Title: MT-ATP8 (ATP synthase F(0) complex subunit 8), Homo sapiens (entries 1 to 234 of 468)

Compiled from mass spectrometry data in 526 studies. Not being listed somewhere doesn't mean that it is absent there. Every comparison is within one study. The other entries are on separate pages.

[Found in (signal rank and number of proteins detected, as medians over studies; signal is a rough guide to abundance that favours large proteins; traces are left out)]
• right atrial appendage; no. 310 of 3900 (1 study)
• heart left ventricle; no. 390 of 5500 (3 studies, 340 to 1800)
• bone marrow plasma cells; no. 370 of 3900 (1 study)
• skeletal muscle fibers; no. 280 of 2100 (6 studies, 140 to 1100)
• mobilized peripheral blood CD34+ cells; no. 570 of 8300 (1 study)
• substantia nigra; no. 360 of 3200 (2 studies, 190 to 540)
• cardiac organoids; no. 460 of 5000 (2 studies, 290 to 630)
• OV231 cells; no. 560 of 7200 (1 study)
• leukemic stem/progenitor cells; no. 600 of 7800 (1 study)
• right atrium; no. 520 of 5200 (2 studies, 350 to 690)
• QBI-293 cells; no. 620 of 7000 (1 study)
• left ventricle myocardium; no. 210 of 800 (1 study)
• left ventricle; no. 540 of 5000 (5 studies, 240 to 2500)
• left atrium; no. 680 of 5300 (1 study)
• D283 Med cells; no. 960 of 9600 (1 study)
• NCI-H660 cells; no. 970 of 9500 (1 study)
• skin organoid epidermis; no. 970 of 7100 (1 study)
• patient-derived tumoroids; no. 940 of 6600 (1 study)
• iPSC-derived cardiomyocytes; no. 940 of 6000 (5 studies, 240 to 1800)
• patient-derived glioblastoma cells; no. 840 of 4100 (1 study)
• sperm; no. 930 of 5000 (5 studies, 670 to 1600)
• Huh7 cells; no. 1100 of 7300 (8 studies, middle half 910 to 2100)
• colon; no. 950 of 4800 (3 studies, 820 to 3300)
• iPSC-derived dopaminergic neurons; no. 1300 of 8800 (1 study)
• SK-N-BE(2)-C cells; no. 980 of 4700 (1 study)
• amniotic fluid cells; no. 750 of 2700 (1 study)
• glioma stem cells; no. 1100 of 5300 (2 studies, 900 to 1200)
• left atrial appendage; no. 680 of 2200 (1 study)
• cultured adipocytes; no. 1100 of 6000 (1 study)
• DAOY cells; no. 1200 of 7000 (1 study)
• PEO1 cells; no. 1200 of 6300 (1 study)
• CD4+ T cells; no. 1300 of 7700 (2 studies, 1000 to 1600)
• colorectal cancer organoid cells; no. 1000 of 4700 (2 studies, 840 to 1200)
• skeletal muscle; no. 780 of 2700 (5 studies, 270 to 1700)
• QH cells; no. 900 of 3500 (1 study)
• heart; no. 850 of 3100 (4 studies, 520 to 1200)
• embryonic stem cells; no. 1100 of 5100 (2 studies, 480 to 1700)
• HEL cells; no. 1100 of 5500 (1 study)
• MEG-01 cells; no. 1300 of 7300 (2 studies, 860 to 1800)
• ascending colon; no. 740 of 2300 (1 study)
• A2780 cells; no. 1400 of 7600 (2 studies, 770 to 2000)
• neurons; no. 1200 of 5800 (1 study)
• HCT-15 cells; no. 1200 of 5900 (2 studies, 400 to 2100)
• soleus muscle; no. 1100 of 4700 (2 studies, 370 to 1900)
• germinal vesicle oocytes; no. 1300 of 6000 (1 study)
• RPMI-8226 cells; no. 1300 of 6200 (2 studies, 680 to 2000)
• colorectal tumor; no. 1500 of 8000 (2 studies, 1000 to 2000)
• H460 cells; no. 1400 of 6500 (1 study)
• HPAF-II cells; no. 740 of 1900 (1 study)
• low-grade serous ovarian carcinoma cell lines; no. 1300 of 5500 (1 study)
• HepaRG cells; no. 820 of 2200 (2 studies, 610 to 1000)
• HEK293 Flp-In cells; no. 1600 of 8400 (1 study)
• MCF10A cells; no. 1400 of 6300 (3 studies, 1100 to 4100)
• endothelial colony forming cells; no. 1600 of 8300 (1 study)
• EBC-1 cells; no. 1300 of 5000 (2 studies, 990 to 1600)
• liver endothelial cells; no. 1700 of 8400 (1 study)
• kidney endothelial cells; no. 1700 of 8500 (1 study)
• keratinocytes; no. 1200 of 4000 (3 studies, 1100 to 1400)
• double-positive cells; no. 1400 of 5800 (1 study)
• LNCaP cells; no. 1500 of 6300 (3 studies, 1400 to 2400)
• brain endothelial cells; no. 1800 of 8500 (1 study)
• kidney tubules; no. 1400 of 5000 (1 study)
• diffuse intrinsic pontine glioma cells; no. 680 of 1200 (1 study)
• colon cancer cells; no. 1500 of 6100 (1 study)
• Merkel cell carcinoma xenograft tumor (Homo sapiens with Mus musculus); no. 2000 of 11000 (1 study)
• temporal lobe; no. 1200 of 3800 (1 study)
• CD8+ CAR-T cells; no. 1600 of 6400 (1 study)
• liver spheroids; no. 780 of 1500 (1 study)
• head and neck squamous cell carcinoma tumor; no. 2000 of 9200 (1 study)
• AMO-1 cells; no. 1300 of 3900 (2 studies, 690 to 1900)
• adrenal gland; no. 1600 of 6300 (1 study)
• glioblastoma primary cells; no. 1200 of 3200 (1 study)
• cardiac endothelial cells; no. 1900 of 8400 (1 study)
• AML cells; no. 1600 of 6000 (3 studies, 1300 to 2100)
• frontal cortex; no. 1300 of 3900 (2 studies, 1200 to 1400)
• intestine; no. 960 of 2200 (1 study)
• OV81.2 cells; no. 1800 of 7200 (1 study)
• blood outgrowth endothelial cells; no. 1900 of 8300 (1 study)
• Huh7 xenograft tumor (Homo sapiens with Mus musculus); no. 1400 of 4400 (1 study)
• kidney organoids; no. 1200 of 3500 (1 study)
• 1321N1 cells; no. 2200 of 11000 (1 study)
• RH36 cells; no. 1400 of 4300 (1 study)
• myotubes; no. 1100 of 2500 (1 study)
• white matter; no. 1600 of 5200 (2 studies)
• Panc-1 cells; no. 1700 of 6600 (2 studies, 1700 to 1800)
• iPSC-derived macrophages; no. 1700 of 6400 (2 studies, 600 to 2900)
• placental villi; no. 1200 of 3200 (1 study)
• liver; no. 1500 of 4900 (11 studies, middle half 770 to 3100)
• THP-1 macrophages; no. 1600 of 5200 (4 studies, 1200 to 2500)
• BT40 cells; no. 1500 of 4600 (1 study)
• femoral artery; no. 1300 of 3600 (1 study)
• lung endothelial cells; no. 2000 of 8500 (1 study)
• cardiac microtissue; no. 1300 of 3300 (1 study)
• LS180 cells; no. 2300 of 11000 (1 study)
• 2-cell embryo; no. 1700 of 6100 (1 study)
• HMEC-1 cells; no. 1300 of 3300 (1 study)
• ovarian tumor; no. 2100 of 8900 (1 study)
• Jurkat cells; no. 1800 of 6300 (10 studies, middle half 870 to 3000)
• jejunal enterocytes; no. 1800 of 6200 (1 study)
• primary hepatocytes; no. 1600 of 4900 (3 studies, 890 to 1600)
• H1299 cells; no. 2000 of 7500 (2 studies, 1200 to 2800)
• SK-MEL-239 cells; no. 1600 of 4700 (1 study)
• monocyte-derived macrophages; no. 1800 of 5700 (4 studies, 670 to 2500)
• colon mucosa; no. 1600 of 4900 (1 study)
• cholangiocytes; no. 2000 of 7500 (1 study)
• neural progenitor cells; no. 1900 of 6700 (2 studies, 1200 to 2600)
• CuFi-5 cells; no. 1500 of 3700 (1 study)
• terminal ileum; no. 950 of 1500 (1 study)
• high-grade glioma; no. 1700 of 4600 (1 study)
• hepatocyte spheroids; no. 1400 of 3100 (1 study)
• brainstem organoids; no. 1300 of 3000 (1 study)
• occipital cortex; no. 1500 of 3800 (1 study)
• distal colon; no. 980 of 1600 (1 study)
• hepatocytes; no. 1600 of 4300 (4 studies, 980 to 2600)
• KMS-34 cells; no. 1700 of 4700 (1 study)
• esophagus; no. 2000 of 6000 (1 study)
• C3A cells; no. 1500 of 3400 (1 study)
• platelets; no. 1400 of 2800 (2 studies, 1300 to 1400)
• gastric cancer cell lines; no. 2200 of 7500 (1 study)
• AC16 cells; no. 2100 of 6500 (2 studies, 1800 to 2300)
• hippocampus; no. 1700 of 4100 (2 studies, 1200 to 2100)
• sensorimotor cortex; no. 1500 of 3200 (1 study)
• neural stem cells; no. 2400 of 8400 (2 studies, 2300 to 2500)
• DLD-1 cells; no. 2400 of 8900 (3 studies, 1300 to 5200)
• proximal colon; no. 1000 of 1600 (1 study)
• brain; no. 1600 of 3800 (3 studies, 790 to 2000)
• subcutaneous adipose tissue; no. 1400 of 3100 (2 studies, 1200 to 1700)
• bronchoalveolar lavage fluid; no. 1800 of 4600 (1 study)
• A375R cells; no. 2000 of 5600 (1 study)
• U1 cells (Homo sapiens with Human immunodeficiency virus 1); no. 2100 of 6400 (1 study)
• PSN1 cells; no. 2500 of 8900 (1 study)
• pancreatic ductal adenocarcinoma xenograft (Homo sapiens with Mus musculus); no. 1400 of 2800 (1 study)
• SK-MEL-28 cells; no. 2800 of 11000 (1 study)
• A431 cells; no. 2100 of 6200 (2 studies, 1200 to 3000)
• visceral adipose tissue; no. 1300 of 2300 (1 study)
• jejunal mucosa; no. 2100 of 6400 (1 study)
• glioblastoma cells; no. 2500 of 8700 (2 studies, 1600 to 3400)
• 22Rv1 cells; no. 1900 of 5100 (6 studies, 1300 to 3400)
• Ramos cells; no. 2200 of 6700 (2 studies, 1300 to 3100)
• MFM223 and MDA-MB-231 cells; no. 2300 of 6900 (1 study)
• VL-17A cells; no. 2100 of 6100 (1 study)
• muscle-tendon tissue; no. 1500 of 3000 (1 study)
• induced neurons; no. 2200 of 6500 (2 studies, 2100 to 2400)
• Ewing sarcoma cells; no. 2400 of 7300 (1 study)
• cortical organoids; no. 1900 of 4900 (1 study)
• lung adenocarcinoma cells; no. 2300 of 7100 (2 studies, 1600 to 3100)
• aortic endothelial cells; no. 2200 of 6100 (2 studies)
• hESC-derived organoids; no. 2300 of 7200 (1 study)
• BE(2)-C cells; no. 2000 of 5400 (2 studies, 730 to 3400)
• occipital artery; no. 1800 of 4200 (1 study)
• THP-1 cells (Homo sapiens with Mycobacterium marinum); no. 1500 of 3100 (1 study)
• acute myeloid leukemia cells; no. 1800 of 4300 (1 study)
• intestinal organoid monolayers (Homo sapiens with microbial community); no. 2200 of 6300 (1 study)
• B-ALL cells; no. 1200 of 1800 (1 study)
• brain microvascular endothelial cells; no. 2000 of 5100 (4 studies, 1700 to 2900)
• premotor cortex; no. 1700 of 3700 (1 study)
• placental villi (Homo sapiens with Zika virus); no. 1600 of 3200 (1 study)
• skin; no. 2100 of 5400 (1 study)
• Caco-2 cells; no. 1900 of 4500 (3 studies, 1300 to 2600)
• OVCAR-8 cells; no. 2200 of 6000 (1 study)
• KM12 cells; no. 2400 of 6700 (1 study)
• peripheral blood leukocytes; no. 1900 of 4100 (1 study)
• HSMM-C3 cells; no. 1900 of 4100 (1 study)
• LP-1 cells; no. 2600 of 8100 (1 study)
• foreskin fibroblasts; no. 1600 of 3000 (1 study)
• HepG2 cells; no. 2600 of 7700 (11 studies, middle half 1200 to 3200)
• granulosa cells; no. 1700 of 3400 (3 studies, 1700 to 2800)
• LS174T cells; no. 1700 of 3500 (1 study)
• HUVEC; no. 2700 of 8500 (3 studies, 2100 to 6300)
• MCF-7 cells; no. 2400 of 6400 (15 studies, middle half 1900 to 3200)
• THP-1 cells; no. 2200 of 5600 (8 studies, middle half 1600 to 3000)
• dermal fibroblasts; no. 2200 of 5400 (4 studies, 1800 to 3200)
• T-REx-293 cells; no. 2800 of 8900 (1 study)
• SU-DIPGXIII cells; no. 1600 of 2600 (1 study)
• SK-N-SH cells (Homo sapiens with Severe acute respiratory syndrome coronavirus 2); no. 2100 of 4600 (1 study)
• HEK293 cells; no. 2500 of 6800 (20 studies, middle half 2000 to 3400)
• NUGC-4 cells; no. 1500 of 2300 (1 study)
• anterior lens capsule; no. 2300 of 5500 (1 study)
• SW480 and SW620 cells; no. 1900 of 3700 (1 study)
• monocytes; no. 1900 of 3900 (1 study)
• induced pluripotent stem cells; no. 2800 of 8000 (6 studies, 1500 to 5000)
• JJN-3 cells; no. 2800 of 8400 (1 study)
• paraganglioma; no. 1800 of 3500 (1 study)
• HEK293T cells; no. 2500 of 6700 (14 studies, middle half 1700 to 2900)
• middle temporal gyrus; no. 1800 of 3200 (1 study)
• skin-derived mast cells; no. 2000 of 4100 (1 study)
• induced hepatocytes; no. 2400 of 5900 (1 study)
• 2102Ep cells; no. 1800 of 3200 (1 study)
• prefrontal cortex; no. 2900 of 8500 (1 study)
• HCT116 cells; no. 2400 of 5900 (14 studies, middle half 1700 to 2700)
• MelJuso cells; no. 1900 of 3400 (1 study)
• craniopharyngioma; no. 1900 of 3600 (1 study)
• NCI-H292 cells; no. 2500 of 6000 (1 study)
• hematopoietic stem cells; no. 1900 of 3500 (1 study)
• pancreatic cancer cells; no. 2700 of 7000 (2 studies, 1700 to 3600)
• CD34+ hematopoietic stem/progenitor cells; no. 2700 of 7000 (1 study)
• BJ-5ta cells; no. 2600 of 6400 (1 study)
• CD4+CCR6+ T cells; no. 2300 of 5000 (1 study)
• SW48 cells; no. 1900 of 3400 (1 study)
• MM.1S cells; no. 2400 of 5400 (4 studies, 1600 to 3800)
• renal proximal tubular epithelial cells; no. 2800 of 7500 (1 study)
• kidney cortex; no. 2200 of 4600 (2 studies, 960 to 3500)
• A549-ACE2 cells (Homo sapiens with Severe acute respiratory syndrome coronavirus 2); no. 2500 of 5700 (1 study)
• PC-3 cells; no. 2600 of 6300 (4 studies, 2100 to 3700)
• Kasumi-1 cells; no. 2400 of 5200 (2 studies, 1300 to 3500)
• NCI-H2030 cells; no. 2600 of 6500 (2 studies, 2500 to 2800)
• K562 cells; no. 2800 of 7100 (9 studies, middle half 2400 to 3300)
• EGI-1 cells; no. 2500 of 5800 (1 study)
• blood; no. 1900 of 3400 (1 study)
• kidney; no. 2300 of 4800 (2 studies, 1800 to 2800)
• bone marrow mesenchymal stromal cells; no. 2300 of 4800 (2 studies, 2000 to 2700)
• A375 cells; no. 2600 of 6200 (9 studies, middle half 1900 to 3900)
• OPM-2 cells; no. 3000 of 8100 (1 study)
• renal proximal tubular epithelial cells (Homo sapiens with BK polyomavirus); no. 2900 of 7500 (1 study)
• OVCAR-3 cells; no. 3100 of 8700 (2 studies, 610 to 5600)
• peripheral blood leukemia cells; no. 2500 of 5600 (3 studies, 2500 to 2800)
• SH-SY5Y cells; no. 2900 of 7100 (7 studies, 1600 to 4000)
• Huh7 cells (Homo sapiens with Severe acute respiratory syndrome coronavirus 2); no. 2200 of 4200 (1 study)
• AML blasts; no. 2400 of 5000 (1 study)
• CD4+ CAR-T cells; no. 2500 of 5100 (1 study)
• U2OS cells; no. 3000 of 7600 (5 studies, 1800 to 3800)
• MDA-MB-231 cells; no. 2200 of 4100 (6 studies, 1100 to 3300)
• SK-N-SH cells; no. 2000 of 3300 (1 study)
• SK-N-BE(2) cells; no. 3000 of 7600 (1 study)
• medulloblastoma; no. 3000 of 7200 (1 study)
• NCI-H929 cells; no. 3200 of 8500 (1 study)
• cerebral organoids; no. 2800 of 6500 (4 studies, 2300 to 4300)
• A549-ACE2 cells; no. 2700 of 5700 (1 study)
• imBMEP-A cells; no. 2100 of 3500 (1 study)
• HL-60 cells; no. 2700 of 5700 (3 studies, 1800 to 2900)
• A549-ACE2 cells (Homo sapiens with Severe acute respiratory syndrome-related coronavirus); no. 2700 of 5700 (1 study)
• jejunal enteroids; no. 2900 of 6700 (1 study)
• HK-2 cells (Homo sapiens with Severe acute respiratory syndrome coronavirus 2); no. 2400 of 4300 (1 study)
• HT-29 cells; no. 2200 of 3600 (3 studies, 1700 to 3700)